# Saccharomyces cerevisiae URA10 – Orotate phosphoribosyltransferase 2 [P30402]

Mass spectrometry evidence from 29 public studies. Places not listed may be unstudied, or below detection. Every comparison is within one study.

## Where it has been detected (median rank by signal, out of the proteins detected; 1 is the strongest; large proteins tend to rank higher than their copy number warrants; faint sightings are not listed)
- cultured cells — no. 1600 of 3300 (25 studies, middle half 1300 to 1700)

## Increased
- tunicamycin (4 h) vs untreated, in rpn4 deletion cells — wild-type Saccharomyces cerevisiae cells grown in SCD medium — quantified only in rpn4 tunicamycin 4 h (n=4)
- 2 h glycerol at 37°C vs glucose, wild type — Saccharomyces cerevisiae BY4741 cells — 3.4-fold (n=4)
- desiccated and rehydrated soluble fraction vs total lysate — clarified lysate of Saccharomyces cerevisiae BY4742 cells from log-phase culture — 1.7-fold (n=3)
- ethanol vs glucose as carbon source, wild type — Saccharomyces cerevisiae cells — quantified only in WT ethanol (n=4)

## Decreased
- atg13 deletion vs wild type, both under nitrogen starvation — Saccharomyces cerevisiae W303-derived yeast cells — 2.1-fold (n=3)
- atg13 pho81 double deletion vs wild type, both under nitrogen starvation — Saccharomyces cerevisiae W303-derived yeast cells — 2.3-fold (n=3)
- oleate vs glucose as carbon source — whole cells of Saccharomyces cerevisiae strain BY4741 — 2-fold (n=4)